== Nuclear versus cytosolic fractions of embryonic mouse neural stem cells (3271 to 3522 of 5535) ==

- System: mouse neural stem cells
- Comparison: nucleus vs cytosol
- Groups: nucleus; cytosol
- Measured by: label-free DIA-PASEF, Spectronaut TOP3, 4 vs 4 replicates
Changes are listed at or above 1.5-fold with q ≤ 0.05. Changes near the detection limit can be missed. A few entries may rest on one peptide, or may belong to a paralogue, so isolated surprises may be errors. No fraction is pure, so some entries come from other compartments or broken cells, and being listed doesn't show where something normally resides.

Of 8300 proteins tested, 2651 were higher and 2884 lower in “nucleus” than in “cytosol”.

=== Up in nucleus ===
- Srbd1 – S1 RNA-binding domain-containing protein 1 | 2.7×, 4/4 agree
- Tomm7 – Mitochondrial import receptor subunit TOM7 homolog | 2.7×, 4/4 agree
- Iglon5 – IgLON family member 5 | 2.7×, 4/4 agree
- Lamtor1 – Ragulator complex protein LAMTOR1 | 2.7×, 4/4 agree
- Khsrp – Far upstream element-binding protein 2 | 2.7×, 4/4 agree
- Pakap – PALM2-AKAP2 fusion protein | 2.7×, 4/4 agree
- Cenpx – Centromere protein X | 2.7×, 4/4 agree
- Polr1b – DNA-directed RNA polymerase I subunit RPA2 | 2.7×, 4/4 agree
- Utp18 – U3 small nucleolar RNA-associated protein 18 homolog | 2.7×, 4/4 agree
- Tbc1d10b – TBC1 domain family member 10B | 2.7×, 4/4 agree
- U2af1 – Splicing factor U2AF 35 kDa subunit | 2.7×, 4/4 agree
- Cd109 – CD109 antigen | 2.7×, 4/4 agree
- Hspa13 – Heat shock 70 kDa protein 13 | 2.7×, 4/4 agree
- Derl1 – Derlin-1 | 2.7×, 4/4 agree
- Msantd4 – Myb/SANT-like DNA-binding domain-containing protein 4 | 2.7×, 4/4 agree
- Pdcd7 – Programmed cell death protein 7 | 2.7×, 4/4 agree
- Dnaja3 – DnaJ homolog subfamily A member 3, mitochondrial | 2.7×, 4/4 agree
- Eng – Endoglin | 2.7×, 3/3 agree
- Bmpr2 – Bone morphogenetic protein receptor type-2 | 2.7×, 4/4 agree
- Atl3 – Atlastin-3 | 2.7×, 4/4 agree
- Phb2 – Prohibitin-2 | 2.7×, 4/4 agree
- Nol4 – Nucleolar protein 4 | 2.7×, 4/4 agree
- Rnf169 – E3 ubiquitin-protein ligase RNF169 | 2.7×, 4/4 agree
- Ssbp2 – Single-stranded DNA-binding protein 2 | 2.7×, 4/4 agree
- Amfr – E3 ubiquitin-protein ligase AMFR | 2.7×, 4/4 agree
- Tcf4 – Transcription factor 4 | 2.7×, 4/4 agree
- Fbxw8 – F-box/WD repeat-containing protein 8 | 2.7×, 4/4 agree
- Nsun4 – 5-cytosine rRNA methyltransferase NSUN4 | 2.7×, 4/4 agree
- Epha3 – Ephrin type-A receptor 3 | 2.7×, 4/4 agree
- Micu2 – Calcium uptake protein 2, mitochondrial | 2.7×, 4/4 agree
- Maoa – Amine oxidase [flavin-containing] A | 2.7×, 4/4 agree
- Lias – Lipoyl synthase, mitochondrial | 2.7×, 4/4 agree
- Adam17 – Disintegrin and metalloproteinase domain-containing protein 17 | 2.7×, 3/3 agree
- C2cd2 – C2 domain-containing protein 2 | 2.7×, 4/4 agree
- Puf60 – Poly(U)-binding-splicing factor PUF60 | 2.7×, 4/4 agree
- Cnih4 – Protein cornichon homolog 4 | 2.7×, 4/4 agree
- Phf8 – Histone lysine demethylase PHF8 | 2.7×, 4/4 agree
- Csnk1g3 – Casein kinase I isoform gamma-3 | 2.7×, 4/4 agree
- Parl – Presenilin-associated rhomboid-like protein, mitochondrial | 2.7×, 4/4 agree
- Rbmx2 – RNA-binding motif protein, X-linked 2 | 2.7×, 4/4 agree
- Bsg – Basigin | 2.7×, 4/4 agree
- Rtkn2 – Rhotekin-2 | 2.7×, 4/4 agree
- Smtn – Smoothelin | 2.7×, 4/4 agree
- Zscan26 – Zinc finger and SCAN domain-containing protein 26 | 2.7×, 4/4 agree
- Med19 – Mediator of RNA polymerase II transcription subunit 19 | 2.6×, 4/4 agree
- Gimap8 – GTPase IMAP family member 8 | 2.6×, 4/4 agree
- Srsf9 – Serine/arginine-rich splicing factor 9 | 2.6×, 4/4 agree
- Ing4 – Inhibitor of growth protein 4 | 2.6×, 4/4 agree
- Adam9 – Disintegrin and metalloproteinase domain-containing protein 9 | 2.6×, 4/4 agree
- Mllt10 – Protein AF-10 | 2.6×, 4/4 agree
- Hnrnpk – Heterogeneous nuclear ribonucleoprotein K | 2.6×, 4/4 agree
- Arhgap11a – Rho GTPase-activating protein 11A | 2.6×, 4/4 agree
- Xrn2 – 5'-3' exoribonuclease 2 | 2.6×, 4/4 agree
- Elovl5 – Very long chain fatty acid elongase 5 | 2.6×, 4/4 agree
- Ano8 – Anoctamin-8 | 2.6×, 4/4 agree
- Sf1 – Splicing factor 1 | 2.6×, 4/4 agree
- Itga5 – Integrin alpha-5 | 2.6×, 4/4 agree
- Ccdc88c – Protein Daple | 2.6×, 4/4 agree
- Ctnnbl1 – Beta-catenin-like protein 1 | 2.6×, 4/4 agree
- Klf13 – Krueppel-like factor 13 | 2.6×, 4/4 agree
- Pex3 – Peroxisomal biogenesis factor 3 | 2.6×, 4/4 agree
- Afg3l2 – Mitochondrial inner membrane m-AAA protease component AFG3L2 | 2.6×, 4/4 agree
- Epn2 – Epsin-2 | 2.6×, 4/4 agree
- Atp1b3 – Sodium/potassium-transporting ATPase subunit beta-3 | 2.6×, 4/4 agree
- Tmem43 – Transmembrane protein 43 | 2.6×, 4/4 agree
- Smad1 – Mothers against decapentaplegic homolog 1 | 2.6×, 4/4 agree
- Ints7 – Integrator complex subunit 7 | 2.6×, 4/4 agree
- Polr1g – DNA-directed RNA polymerase I subunit RPA34 | 2.6×, 4/4 agree
- Brms1 – Breast cancer metastasis-suppressor 1 homolog | 2.6×, 4/4 agree
- Dcx – Neuronal migration protein doublecortin | 2.6×, 4/4 agree
- Ctnnd1 – Catenin delta-1 | 2.6×, 4/4 agree
- Hmox1 – Heme oxygenase 1 | 2.6×, 4/4 agree
- Slc39a6 – Zinc transporter ZIP6 | 2.6×, 4/4 agree
- Mtarc2 – Mitochondrial amidoxime reducing component 2 | 2.6×, 4/4 agree
- Antxr1 – Anthrax toxin receptor 1 | 2.6×, 4/4 agree
- Stx2 – Syntaxin-2 | 2.6×, 4/4 agree
- Nptn – Neuroplastin | 2.6×, 4/4 agree
- Nol9 – Polynucleotide 5'-hydroxyl-kinase NOL9 | 2.6×, 4/4 agree
- Tyw1 – S-adenosyl-L-methionine-dependent tRNA 4-demethylwyosine synthase TYW1 | 2.6×, 4/4 agree
- Sox6 – Transcription factor SOX-6 | 2.6×, 4/4 agree
- Csnk1g1 – Casein kinase I isoform gamma-1 | 2.6×, 4/4 agree
- Gpatch1 – G patch domain-containing protein 1 | 2.6×, 4/4 agree
- Mmp15 – Matrix metalloproteinase-15 | 2.6×, 4/4 agree
- Ddx31 – ATP-dependent DNA helicase DDX31 | 2.6×, 4/4 agree
- Cacna2d2 – Voltage-dependent calcium channel subunit alpha-2/delta-2 | 2.6×, 4/4 agree
- Abcc1 – Multidrug resistance-associated protein 1 | 2.6×, 4/4 agree
- Rbm12b1 – RNA-binding protein 12B-A | 2.6×, 4/4 agree
- Hspa12b – Heat shock 70 kDa protein 12B | 2.6×, 4/4 agree
- Slc16a3 – Monocarboxylate transporter 4 | 2.6×, 4/4 agree
- Adgra3 – Adhesion G protein-coupled receptor A3 | 2.6×, 4/4 agree
- Fubp1 – Far upstream element-binding protein 1 | 2.6×, 4/4 agree
- Snrpa1 – U2 small nuclear ribonucleoprotein A' | 2.6×, 4/4 agree
- B4gat1 – Beta-1,4-glucuronyltransferase 1 | 2.6×, 4/4 agree
- Pusl1 – tRNA pseudouridine synthase-like 1 | 2.6×, 4/4 agree
- Rdh11 – Retinol dehydrogenase 11 | 2.6×, 4/4 agree
- Mllt3 – Protein AF-9 | 2.6×, 4/4 agree
- Ndufa9 – NADH dehydrogenase [ubiquinone] 1 alpha subcomplex subunit 9, mitochondrial | 2.6×, 4/4 agree
- Pam – Peptidyl-glycine alpha-amidating monooxygenase | 2.6×, 4/4 agree
- Ddx27 – Probable ATP-dependent RNA helicase DDX27 | 2.6×, 4/4 agree
- Maneal – Glycoprotein endo-alpha-1,2-mannosidase-like protein | 2.6×, 3/3 agree
- Sec22a – Vesicle-trafficking protein SEC22a | 2.5×, 4/4 agree
- Herpud2 – Homocysteine-responsive endoplasmic reticulum-resident ubiquitin-like domain member 2 protein | 2.5×, 3/3 agree
- Clspn – Claspin | 2.5×, 4/4 agree
- Cdt1 – DNA replication factor Cdt1 | 2.5×, 4/4 agree
- Glce – D-glucuronyl C5-epimerase | 2.5×, 4/4 agree
- Map2k7 – Dual specificity mitogen-activated protein kinase kinase 7 | 2.5×, 4/4 agree
- Ddx47 – Probable ATP-dependent RNA helicase DDX47 | 2.5×, 4/4 agree
- Tm9sf3 – Transmembrane 9 superfamily member 3 | 2.5×, 4/4 agree
- Cc2d1a – Coiled-coil and C2 domain-containing protein 1A | 2.5×, 4/4 agree
- Pigo – GPI ethanolamine phosphate transferase 3, catalytic subunit | 2.5×, 4/4 agree
- Atad3a – ATPase family AAA domain-containing protein 3A | 2.5×, 4/4 agree
- Gulp1 – PTB domain-containing engulfment adapter protein 1 | 2.5×, 4/4 agree
- Itsn2 – Intersectin-2 | 2.5×, 4/4 agree
- Rer1 – Protein RER1 | 2.5×, 4/4 agree
- Gtf2h4 – General transcription factor IIH subunit 4 | 2.5×, 4/4 agree
- Gpc6 – Glypican-6 | 2.5×, 4/4 agree
- Med1 – Mediator of RNA polymerase II transcription subunit 1 | 2.5×, 4/4 agree
- Kdr – Vascular endothelial growth factor receptor 2 | 2.5×, 4/4 agree
- Fmn2 – Formin-2 | 2.5×, 4/4 agree
- Cpsf3 – Cleavage and polyadenylation specificity factor subunit 3 | 2.5×, 4/4 agree
- Fermt3 – Fermitin family homolog 3 | 2.5×, 4/4 agree
- Tmx2 – Thioredoxin-related transmembrane protein 2 | 2.5×, 4/4 agree
- Def6 – Differentially expressed in FDCP 6 | 2.5×, 4/4 agree
- Stx17 – Syntaxin-17 | 2.5×, 4/4 agree
- Taf6l – TAF6-like RNA polymerase II p300/CBP-associated factor-associated factor 65 kDa subunit 6L | 2.5×, 4/4 agree
- Macrod2 – ADP-ribose glycohydrolase MACROD2 | 2.5×, 3/3 agree

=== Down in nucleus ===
- Eif3l – Eukaryotic translation initiation factor 3 subunit L | 3.4×, 4/4 agree
- Mplkip – M-phase-specific PLK1-interacting protein | 3.4×, 3/3 agree
- Akap12 – A-kinase anchor protein 12 | 3.4×, 4/4 agree
- Capza2 – F-actin-capping protein subunit alpha-2 | 3.4×, 4/4 agree
- Nopchap1 – NOP protein chaperone 1 | 3.4×, 3/3 agree
- Tradd – Tumor necrosis factor receptor type 1-associated DEATH domain protein | 3.4×, 2/2 agree
- Tubal3 – Tubulin alpha chain-like 3 | 3.4×, 4/4 agree
- Pa2g4 – Proliferation-associated protein 2G4 | 3.4×, 4/4 agree
- Ahcyl2 – Putative adenosylhomocysteinase 3 | 3.4×, 4/4 agree
- Ppp2r1b – Serine/threonine-protein phosphatase 2A 65 kDa regulatory subunit A beta isoform | 3.4×, 4/4 agree
- Copz1 – Coatomer subunit zeta-1 | 3.4×, 4/4 agree
- Ncoa1 – Nuclear receptor coactivator 1 | 3.4×, 4/4 agree
- Lama2 – Laminin subunit alpha-2 | 3.4×, 4/4 agree
- Ccz1 – Vacuolar fusion protein CCZ1 homolog | 3.4×, 4/4 agree
- Asxl1 – Polycomb group protein ASXL1 | 3.4×, 4/4 agree
- Tnpo2 – Transportin-2 | 3.4×, 4/4 agree
- Fbxo10 – F-box only protein 10 | 3.4×, 4/4 agree
- Get4 – Golgi to ER traffic protein 4 homolog | 3.4×, 4/4 agree
- Rnf34 – E3 ubiquitin-protein ligase RNF34 | 3.4×, 2/2 agree
- Rpl19 – Large ribosomal subunit protein eL19 | 3.4×, 4/4 agree
- Sbno1 – Protein strawberry notch homolog 1 | 3.4×, 4/4 agree
- Aar2 – Protein AAR2 homolog | 3.4×, 4/4 agree
- Smg8 – Nonsense-mediated mRNA decay factor SMG8 | 3.4×, 4/4 agree
- Snx5 – Sorting nexin-5 | 3.4×, 4/4 agree
- Btbd8 – BTB/POZ domain-containing protein 8 | 3.4×, 4/4 agree
- Dctn6 – Dynactin subunit 6 | 3.4×, 4/4 agree
- Anxa3 – Annexin A3 | 3.4×, 4/4 agree
- Crtc2 – CREB-regulated transcription coactivator 2 | 3.4×, 2/2 agree
- Eif4e – Eukaryotic translation initiation factor 4E | 3.4×, 4/4 agree
- Rps18 – Small ribosomal subunit protein uS13 | 3.4×, 4/4 agree
- Spag9 – C-Jun-amino-terminal kinase-interacting protein 4 | 3.4×, 4/4 agree
- Pde5a – cGMP-specific 3',5'-cyclic phosphodiesterase | 3.3×, 3/3 agree
- Riok3 – Serine/threonine-protein kinase RIO3 | 3.3×, 3/3 agree
- Dhx29 – ATP-dependent RNA helicase DHX29 | 3.3×, 4/4 agree
- Nmd3 – 60S ribosomal export protein NMD3 | 3.3×, 4/4 agree
- Dyrk1b – Dual specificity tyrosine-phosphorylation-regulated kinase 1B | 3.3×, 4/4 agree
- Nme7 – Nucleoside diphosphate kinase homolog 7 | 3.3×, 4/4 agree
- Sirt5 – NAD-dependent protein deacylase sirtuin-5, mitochondrial | 3.3×, 4/4 agree
- Tdrd7 – Tudor domain-containing protein 7 | 3.3×, 2/2 agree
- Ppp2r5c – Serine/threonine-protein phosphatase 2A 56 kDa regulatory subunit gamma isoform | 3.3×, 4/4 agree
- Elp3 – Elongator complex protein 3 | 3.3×, 4/4 agree
- Mrtfb – Myocardin-related transcription factor B | 3.3×, 4/4 agree
- Ccdc22 – Coiled-coil domain-containing protein 22 | 3.3×, 4/4 agree
- Ttbk1 – Tau-tubulin kinase 1 | 3.3×, 4/4 agree
- Eif4g3 – Eukaryotic translation initiation factor 4 gamma 3 | 3.3×, 4/4 agree
- Ppp2r5e – Serine/threonine-protein phosphatase 2A 56 kDa regulatory subunit epsilon isoform | 3.3×, 4/4 agree
- Hgs – Hepatocyte growth factor-regulated tyrosine kinase substrate | 3.3×, 4/4 agree
- Rps10 – Small ribosomal subunit protein eS10 | 3.3×, 4/4 agree
- Ptov1 – Prostate tumor-overexpressed gene 1 protein homolog | 3.3×, 4/4 agree
- Tle3 – Transducin-like enhancer protein 3 | 3.3×, 4/4 agree
- Rabep2 – Rab GTPase-binding effector protein 2 | 3.3×, 4/4 agree
- Eri1 – 3'-5' exoribonuclease 1 | 3.3×, 4/4 agree
- Lnx2 – Ligand of Numb protein X 2 | 3.3×, 3/3 agree
- Ascc3 – Activating signal cointegrator 1 complex subunit 3 | 3.3×, 4/4 agree
- Stat2 – Signal transducer and activator of transcription 2 | 3.3×, 2/2 agree
- Igf2bp2 – Insulin-like growth factor 2 mRNA-binding protein 2 | 3.3×, 4/4 agree
- Q9CQ90 – Uncharacterized protein C9orf85 homolog | 3.3×, 4/4 agree
- Eml2 – Echinoderm microtubule-associated protein-like 2 | 3.3×, 3/3 agree
- Igbp1 – Immunoglobulin-binding protein 1 | 3.3×, 4/4 agree
- Arpc5 – Actin-related protein 2/3 complex subunit 5 | 3.3×, 4/4 agree
- Klc1 – Kinesin light chain 1 | 3.3×, 4/4 agree
- Cttnbp2nl – CTTNBP2 N-terminal-like protein | 3.3×, 4/4 agree
- Cul2 – Cullin-2 | 3.3×, 4/4 agree
- Fhl3 – Four and a half LIM domains protein 3 | 3.3×, 4/4 agree
- Zer1 – Protein zer-1 homolog | 3.3×, 4/4 agree
- Pafah1b1 – Platelet-activating factor acetylhydrolase IB subunit beta | 3.3×, 4/4 agree
- Polr2m – DNA-directed RNA polymerase II subunit GRINL1A | 3.3×, 3/3 agree
- Edc3 – Enhancer of mRNA-decapping protein 3 | 3.3×, 4/4 agree
- Gdap1l1 – Ganglioside-induced differentiation-associated protein 1-like 1 | 3.3×, 4/4 agree
- Ybx2 – Y-box-binding protein 2 | 3.3×, 3/3 agree
- Copg2 – Coatomer subunit gamma-2 | 3.2×, 4/4 agree
- Nfkbib – NF-kappa-B inhibitor beta | 3.2×, 3/3 agree
- Uba52 – Ubiquitin-ribosomal protein eL40 fusion protein | 3.2×, 4/4 agree
- Prag1 – Inactive tyrosine-protein kinase PRAG1 | 3.2×, 4/4 agree
- Rps25 – Small ribosomal subunit protein eS25 | 3.2×, 4/4 agree
- N4bp1 – NEDD4-binding protein 1 | 3.2×, 3/3 agree
- Pdcl3 – Phosducin-like protein 3 | 3.2×, 4/4 agree
- Tceal3 – Transcription elongation factor A protein-like 3 | 3.2×, 3/3 agree
- Ankrd27 – Ankyrin repeat domain-containing protein 27 | 3.2×, 3/3 agree
- Fbxo42 – F-box only protein 42 | 3.2×, 3/3 agree
- Ube2z – Ubiquitin-conjugating enzyme E2 Z | 3.2×, 4/4 agree
- Fbh1 – F-box DNA helicase 1 | 3.2×, 4/4 agree
- Myl6 – Myosin light polypeptide 6 | 3.2×, 4/4 agree
- Pxn – Paxillin | 3.2×, 4/4 agree
- Irf2bpl – Probable E3 ubiquitin-protein ligase IRF2BPL | 3.2×, 4/4 agree
- Xrcc5 – X-ray repair cross-complementing protein 5 | 3.2×, 4/4 agree
- Wdr6 – tRNA (34-2'-O)-methyltransferase regulator WDR6 | 3.2×, 4/4 agree
- Tsc2 – Tuberin | 3.2×, 4/4 agree
- Cops8 – COP9 signalosome complex subunit 8 | 3.2×, 4/4 agree
- Dnajc2 – DnaJ homolog subfamily C member 2 | 3.2×, 4/4 agree
- Ovca2 – Esterase OVCA2 | 3.2×, 2/2 agree
- Bub1b – Mitotic checkpoint serine/threonine-protein kinase BUB1 beta | 3.2×, 4/4 agree
- Ppp2ca – Serine/threonine-protein phosphatase 2A catalytic subunit alpha isoform | 3.2×, 4/4 agree
- Aftph – Aftiphilin | 3.2×, 4/4 agree
- Pdlim4 – PDZ and LIM domain protein 4 | 3.2×, 4/4 agree
- Mcm3 – DNA replication licensing factor MCM3 | 3.2×, 4/4 agree
- Rnaseh2a – Ribonuclease H2 subunit A | 3.2×, 4/4 agree
- Dpcd – Protein DPCD | 3.2×, 4/4 agree
- Mex3b – RNA-binding protein MEX3B | 3.2×, 4/4 agree
- Tpd52l2 – Tumor protein D54 | 3.2×, 4/4 agree
- Pura – Transcriptional activator protein Pur-alpha | 3.2×, 4/4 agree
- Gmpr – GMP reductase 1 | 3.2×, 3/3 agree
- Eif2s1 – Eukaryotic translation initiation factor 2 subunit 1 | 3.2×, 4/4 agree
- Rbx1 – E3 ubiquitin-protein ligase RBX1 | 3.2×, 4/4 agree
- Mapre1 – Microtubule-associated protein RP/EB family member 1 | 3.2×, 4/4 agree
- Strn4 – Striatin-4 | 3.2×, 4/4 agree
- Ift22 – Intraflagellar transport protein 22 homolog | 3.2×, 4/4 agree
- Bora – Protein aurora borealis | 3.2×, 3/3 agree
- Rpl10 – Large ribosomal subunit protein uL16 | 3.2×, 4/4 agree
- Abr – Active breakpoint cluster region-related protein | 3.2×, 4/4 agree
- S100a6 – Protein S100-A6 | 3.2×, 2/2 agree
- Stat3 – Signal transducer and activator of transcription 3 | 3.2×, 4/4 agree
- Vps26b – Vacuolar protein sorting-associated protein 26B | 3.2×, 4/4 agree
- Kifap3 – Kinesin-associated protein 3 | 3.2×, 4/4 agree
- Sesn3 – Sestrin-3 | 3.2×, 3/3 agree
- Trim2 – Tripartite motif-containing protein 2 | 3.2×, 4/4 agree
- Uchl5 – Ubiquitin carboxyl-terminal hydrolase isozyme L5 | 3.1×, 4/4 agree
- Efl1 – Elongation factor-like GTPase 1 | 3.1×, 4/4 agree
- Phactr1 – Phosphatase and actin regulator 1 | 3.1×, 2/2 agree
- Rps16 – Small ribosomal subunit protein uS9 | 3.1×, 4/4 agree
- Tpd52 – Tumor protein D52 | 3.1×, 4/4 agree
- Rad54l2 – Helicase ARIP4 | 3.1×, 4/4 agree
- Cops2 – COP9 signalosome complex subunit 2 | 3.1×, 4/4 agree
- Tnr – Tenascin-R | 3.1×, 3/3 agree
- Trappc6b – Trafficking protein particle complex subunit 6B | 3.1×, 3/3 agree
- Upf1 – Regulator of nonsense transcripts 1 | 3.1×, 4/4 agree